== Liver polar metabolites in male C57BL/6J mice on a high-fat high-sucrose diet versus chow (targeted HILIC, negative mode) ==

Male C57BL/6J mice were fed either chow or a high-fat high-sucrose Western-style diet for 30 weeks from 8 weeks of age. The Western diet supplies about 45% of energy from fat and is rich in sucrose; over this period such diets cause obesity, insulin resistance and fatty liver in this strain. Livers were clamp-frozen, and polar metabolites were measured with a targeted negative-mode HILIC tandem mass spectrometry panel.

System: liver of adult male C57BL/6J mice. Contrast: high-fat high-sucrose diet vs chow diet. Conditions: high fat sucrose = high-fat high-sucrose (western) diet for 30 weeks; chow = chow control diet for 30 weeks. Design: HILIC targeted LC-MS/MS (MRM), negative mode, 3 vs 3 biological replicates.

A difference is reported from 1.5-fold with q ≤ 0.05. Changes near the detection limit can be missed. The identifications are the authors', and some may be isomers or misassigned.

Of 90 compounds compared, 4 were higher and 4 lower in “high fat sucrose” than in “chow”.

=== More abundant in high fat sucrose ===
cAMP: 2.2x, 3/3 agree, q=0.05; 2-Hydroxyglutaric acid: 1.9x, 3/3 agree, q=0.02; ATP: 1.6x, 3/3 agree, q=0.05; 2-Ketohexanoic acid: 1.5x, 3/3 agree, q=0.05.

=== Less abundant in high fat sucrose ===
Citraconic acid: 12x, 3/3 agree, q=0.05; Thiamine pyrophosphate: 2.3x, 3/3 agree, q=0.05; Hyocholic acid: 1.9x, 3/3 agree, q=0.03; Malic acid: 1.7x, 3/3 agree, q=0.05.

A handful of metabolites shift, led by a rise in cAMP, 2-hydroxyglutarate and ATP and a steep fall in citraconic acid, with thiamine pyrophosphate also lower. Mice on high fat without added sucrose move part of the way in the same direction, and mice on high sucrose move less, which suggests that dietary fat contributes much of this pattern. Each diet group comprises few animals.